# Small molecules in mouse IDH1 wild-type glioblastoma neurospheres (reversed-phase LC-MS, positive mode)

Primary cells from experimentally induced mouse glioblastomas were cultured as neurospheres and profiled by untargeted reversed-phase LC-MS in positive ion mode. These NPA cultures carry the model's engineered driver lesions with wild-type IDH1.

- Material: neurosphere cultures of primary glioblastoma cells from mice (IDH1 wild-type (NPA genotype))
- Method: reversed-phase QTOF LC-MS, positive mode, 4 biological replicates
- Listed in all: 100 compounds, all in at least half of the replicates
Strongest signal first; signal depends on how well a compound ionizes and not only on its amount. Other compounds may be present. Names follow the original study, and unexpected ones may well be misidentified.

Isoleucine; Glutathione disulfide; Proline; Nicotinamide; Tyrosine; 5-Aminopentanoic acid; Valine; Pyroglutamic acid; Methionine.
N-Acetylserine; Glycerophosphocholine; Isobutyrylcarnitine (tentative); Tryptophan; Phosphocholine; 1-Methylxanthine; Choline; LPC 16:0; Pyridoxine.
Carnitine; Pantothenic acid; 5-Oxoproline; 5'-Methylthioadenosine; AMP; Glucose; N-Acetylneuraminic acid; Phenylalanine; Hypoxanthine.
Acetylcarnitine; MG 18:1; alpha-Tocopherol; Cholesterol; Norepinephrine; Xanthine; N-Acetylputrescine; Thiamine; Thymidine.
LPE 18:0; Uracil; Desmosterol; MG 14:0; Oleamide; NAD+; 4-Hydroxy-3-methoxyphenylglycol; Malic acid; S-Adenosylhomocysteine.
Azelaic acid; Hexanoylcarnitine (tentative); Threonine; Riboflavin; Serine; 25-Hydroxycholesterol; Guanosine; Spermidine; N-Methylaspartic acid.
Ethanolamine; UDP-N-acetylgalactosamine; UMP; Histidine; CDP-choline; Cytosine; Phosphoserine; PE 16:0_16:0; Folic acid.
N-Acetylmethionine; Lanosterol; Uridine; Xanthosine; Suberic acid; 4-Acetamidobutanoic acid; N-Acetylglucosamine; Sphingosine; Biotin.
Creatine; Arginine; GMP; Lysine; Isovalerylcarnitine (tentative); Erythritol; Guanine; gamma-Linolenic acid; Sebacic acid.
Oleic acid; Putrescine; Protoporphyrin IX; bis-gamma-Glutamylcystine; N-Acetylleucine; Lumichrome; Thromboxane B2; 10-Hydroxydecanoic acid; Deoxyinosine.
PC 16:0_18:0; Octanoylcarnitine (tentative); N-Acetylglutamic acid; Inosine; LPC 20:0; Nonanoic acid; Deoxycytidine; Ribitol; Selenomethionine.
Trimethylamine.

Amino acids lead the list, with isoleucine, proline, tyrosine and valine prominent. Choline-containing membrane precursors and breakdown products (glycerophosphocholine, phosphocholine, choline) and carnitines are also well represented. Oxidized glutathione ranks high and may partly form during sample handling.